**5'-nucleotidase family protein (SAUSA300_0025), Staphylococcus aureus**

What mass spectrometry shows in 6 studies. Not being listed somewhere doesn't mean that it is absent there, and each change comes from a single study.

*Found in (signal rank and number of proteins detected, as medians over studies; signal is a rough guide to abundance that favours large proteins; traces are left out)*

cultured cells | #650 of 1400 (4 studies, 310 to 810)

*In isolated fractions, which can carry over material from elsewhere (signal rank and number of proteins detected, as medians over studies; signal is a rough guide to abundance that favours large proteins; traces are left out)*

cultured cells, culture medium | #140 of 950 (2 studies, 130 to 150)

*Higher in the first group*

Staphylococcus aureus USA300 Lac (JE2) cells | 6 µM L15 (5 h) vs DMSO | 1.7× (n=4)
Staphylococcus aureus JE2 (MRSA) cultures grown on agar | growth in milk vs growth on bovine serum | 13× (n=5)

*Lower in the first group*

cells of Staphylococcus aureus USA300 LAC grown in TSB | 6 h vs 3 h of growth | 1.6× (n=4)
cells of Staphylococcus aureus USA300 LAC grown in TSB | 16 h vs 3 h of growth | 1.6× (n=4)
secreted proteins from Staphylococcus aureus USA300 LAC cultures grown in TSB | 16 h vs 3 h of growth | 1.8× (n=4)
Staphylococcus aureus USA300 JE2 cultures in BHI broth | cefazolin (16 µg/mL) vs untreated | 2.4× (n=3)
Staphylococcus aureus JE2 (MRSA) cultures grown on agar | growth on bovine serum vs growth on BHI | 11× (n=5)